Rattus norvegicus 14-3-3 protein zeta/delta (Ywhaz)

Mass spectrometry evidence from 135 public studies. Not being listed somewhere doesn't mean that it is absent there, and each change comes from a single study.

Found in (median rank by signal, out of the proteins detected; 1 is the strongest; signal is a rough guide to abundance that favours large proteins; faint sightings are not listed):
- cerebral cortex | no. 2 of 3900 (1 study)
- nucleus accumbens | no. 18 of 5900 (2 studies, 15 to 22)
- cultured neuronal cells | no. 24 of 6300 (1 study)
- neocortex | no. 19 of 3300 (1 study)
- hippocampus | no. 22 of 4000 (11 studies, middle half 12 to 38)
- medial prefrontal cortex | no. 26 of 4500 (1 study)
- cerebellum molecular layer | no. 28 of 5100 (1 study)
- cortical neurons | no. 26 of 3300 (2 studies, 10 to 41)
- lung | no. 32 of 5100 (3 studies, 28 to 44)
- thymus | no. 29 of 3800 (1 study)
- frontal cortex | no. 36 of 5800 (2 studies, 27 to 45)
- brain | no. 27 of 3200 (9 studies, middle half 9 to 42)
- spinal dorsal horn | no. 21 of 1700 (1 study)
- PC12 cells | no. 32 of 3600 (3 studies, 31 to 40)
- INS-1E cells | no. 46 of 6300 (2 studies, 45 to 46)
- testis | no. 33 of 3000 (4 studies, 20 to 230)
- primitive heart tube | no. 52 of 7100 (1 study)
- cerebellar white matter | no. 46 of 4900 (1 study)
- heart primordium | no. 58 of 7200 (1 study)
- spinal cord | no. 51 of 5500 (4 studies, 44 to 96)
- spermatids | no. 45 of 4200 (1 study)
- spermatocytes | no. 48 of 4300 (1 study)
- cochlea | no. 42 of 2000 (1 study)
- visual cortex | no. 41 of 1900 (1 study)
- trigeminal ganglion | no. 68 of 4800 (1 study)
- lateral septum | no. 64 of 3800 (1 study)
- medial amygdala | no. 70 of 4500 (1 study)
- spleen | no. 55 of 2600 (1 study)
- C6 cells | no. 35 of 1100 (2 studies, 19 to 51)
- INS-1 cells | no. 85 of 5000 (1 study)
- Sertoli cells | no. 80 of 4400 (1 study)
- glomerulus | no. 97 of 6200 (1 study)
- cardiac fibroblasts | no. 66 of 2800 (1 study)
- submandibular gland | no. 87 of 4700 (1 study)
- colon | no. 58 of 1800 (1 study)
- ependymal cells | no. 47 of 1100 (1 study)
- RCS cells | no. 81 of 3400 (1 study)
- prostate | no. 87 of 3900 (1 study)
- retina | no. 32 of 520 (2 studies, 30 to 35)
- bronchoalveolar lavage fluid | no. 32 of 470 (1 study)
- bone marrow mesenchymal stromal cells | no. 140 of 7300 (1 study)
- astrocytes | no. 86 of 2200 (2 studies, 31 to 140)
- neurointermediate lobe of pituitary | no. 160 of 7400 (2 studies, 110 to 200)
- cardiomyocytes | no. 120 of 3500 (4 studies, 96 to 290)
- primary hepatocytes | no. 97 of 2200 (1 study)
- kidney | no. 140 of 4000 (6 studies, 52 to 490)
- oligodendrocyte precursor cells | no. 140 of 3400 (1 study)
- right atrium | no. 190 of 5700 (1 study)
- NR8383 cells | no. 150 of 3700 (2 studies, 60 to 240)
- kidney tubules | no. 200 of 5900 (1 study)
- INS-1 832/13 cells | no. 150 of 3200 (1 study)
- left atrium | no. 220 of 5600 (1 study)
- skin | no. 83 of 780 (1 study)
- cerebrospinal fluid | no. 100 of 990 (1 study)
- ovary | no. 190 of 2400 (1 study)
- periodontal ligament | no. 59 of 190 (1 study)
- left ventricle | no. 320 of 5400 (1 study)
- right ventricle | no. 260 of 3200 (2 studies, 240 to 280)
- cardiomyocyte-neuron co-culture | no. 240 of 2500 (1 study)
- heart left ventricle | no. 310 of 3300 (5 studies, 200 to 420)
- heart ventricle | no. 250 of 2100 (1 study)
- skeletal muscle | no. 290 of 2600 (2 studies, 180 to 410)
- atrial cardiomyocytes | no. 380 of 4400 (1 study)
- urine | no. 250 of 1900 (1 study)
- liver | no. 330 of 3000 (14 studies, middle half 240 to 420)
- blood | no. 240 of 1400 (1 study)
- heart | no. 330 of 2100 (14 studies, middle half 300 to 450)
- R28 cells | no. 480 of 4200 (1 study)
- NR8383 macrophages | no. 310 of 1300 (1 study)
- saliva | no. 170 of 360 (1 study)
- muscle | no. 340 of 1400 (1 study)
- biotube graft | no. 390 of 1600 (1 study)
- gastrocnemius muscle | no. 240 of 400 (1 study)
- plantaris muscle | no. 580 of 1100 (1 study)
- liver microtissues | no. 520 of 880 (1 study)

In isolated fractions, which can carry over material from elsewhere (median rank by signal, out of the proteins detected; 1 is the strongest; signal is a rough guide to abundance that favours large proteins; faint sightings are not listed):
- INS-1E cells, cytoplasm | no. 28 of 6800 (1 study)
- cultured neurons, membranes | no. 20 of 2300 (1 study)
- striatum, membranes | no. 23 of 2400 (1 study)
- neonatal ventricular myocytes, culture medium | no. 12 of 620 (1 study)
- cultured neuronal cells, culture medium | no. 30 of 2900 (1 study)
- hippocampus, synaptoneurosomes | no. 37 of 3800 (1 study)
- frontal cortex, synaptosomes | no. 54 of 6700 (1 study)
- prefrontal cortex, synaptosol | no. 20 of 850 (1 study)
- prefrontal cortex, cytosol | no. 24 of 1200 (2 studies, 23 to 24)
- PC12 cells, culture medium | no. 34 of 1600 (2 studies, 26 to 42)
- prefrontal cortex, non-synaptic mitochondria | no. 33 of 960 (1 study)
- spermatids, manchette | no. 72 of 1700 (1 study)
- precision-cut lung slices, culture medium | no. 26 of 220 (1 study)
- hippocampus, synaptosomes | no. 86 of 2100 (1 study)
- juxtamedullary renal cortex, depleted of abundant proteins | no. 75 of 1500 (1 study)
- outer renal cortex, depleted of abundant proteins | no. 80 of 1500 (1 study)
- C6 cells, culture medium | no. 57 of 630 (1 study)
- NR8383 cells, culture medium | no. 56 of 450 (1 study)
- prefrontal cortex, synaptosomes | no. 120 of 1800 (1 study)
- NR8383 macrophages, culture medium | no. 74 of 540 (1 study)
- primary hepatocytes, culture medium | no. 110 of 720 (1 study)
- INS-1E cells, nucleus | no. 430 of 9300 (1 study)
- INS-1E cells, membranes | no. 550 of 9300 (1 study)
- cardiomyocytes, membranes and myofilaments | no. 240 of 1500 (1 study)
- forebrain, nucleus | no. 230 of 850 (1 study)
- brain, synaptic vesicles | no. 390 of 2300 (2 studies, 160 to 620)
- liver, microsomes | no. 810 of 5400 (1 study)
- L6 myoblasts, membranes | no. 890 of 6200 (1 study)

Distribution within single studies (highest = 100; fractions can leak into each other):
- brain 100, testis 37, lung 28, spleen 26, down to skeletal muscle 5
- testis 100, lung 67, kidney 63, skeletal muscle 21
- brain 100, testis 70, kidney 44, liver 16
- fractions of INS-1E cells: cytoplasm 100, whole 28, nucleus 7, membranes 3

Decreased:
- bile acid diet (1% w/w, 10 days) vs control diet [colonic epithelial cells isolated from male Wistar Munich rats]: 1.3x (n=5)

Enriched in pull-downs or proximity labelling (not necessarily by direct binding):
- PDE3A1-mCherry pull-down vs mCherry alone [RFP-Trap pull-downs from neonatal rat ventricular myocytes]: 3.2x (n=3)
- PDE3A2-mCherry pull-down vs mCherry alone [RFP-Trap pull-downs from neonatal rat ventricular myocytes]: 4.9x (n=3)

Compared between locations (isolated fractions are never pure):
- synaptic vesicle fraction vs synaptosome fraction [Rattus norvegicus brain]: 5.6x lower (n=3)
- brain vs liver [Rattus norvegicus]: 6.1x higher (n=3)
- C6 glioma cells vs astrocytes [Rattus norvegicus]: 1.7x higher (n=11)
- cytoplasm vs total lysate [Rattus norvegicus INS-1E cells]: 2.5x higher (n=3)
- membrane fraction vs total lysate [Rattus norvegicus INS-1E cells]: 10x lower (n=3)
- nucleus vs total lysate [Rattus norvegicus INS-1E cells]: 4.2x lower (n=3)
- kidney vs liver [Rattus norvegicus]: 2.2x higher (n=3)
- liver vs brain [Rattus norvegicus]: 14x lower (n=8, technical repeats)
- skeletal muscle vs liver, both fresh frozen [Rattus norvegicus]: 1.6x lower (n=4)
- leg muscle vs kidney [Rattus norvegicus]: 2.7x lower (n=4)
- testis vs liver, both fresh frozen [Rattus norvegicus]: 5.9x higher (n=4)
- testis vs kidney [Rattus norvegicus]: 1.7x higher (n=4)
- testis vs liver [Rattus norvegicus]: 4x higher (n=3)